== PRKAB2 (Equus caballus protein kinase, AMP-activated, beta 2 non-catalytic subunit (PRKAB2), mRNA.), Equus caballus [ENSECAP00000018390] ==

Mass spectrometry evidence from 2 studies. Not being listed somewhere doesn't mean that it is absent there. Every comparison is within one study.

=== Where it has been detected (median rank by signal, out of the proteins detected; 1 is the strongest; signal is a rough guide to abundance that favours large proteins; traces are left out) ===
- right atrium: no. 440 of 3900 (2 studies, 440 to 450)
- right ventricle: no. 570 of 4600 (1 study)
- left atrium: no. 550 of 3800 (2 studies, 450 to 660)
- left ventricle: no. 580 of 3600 (2 studies, 560 to 610)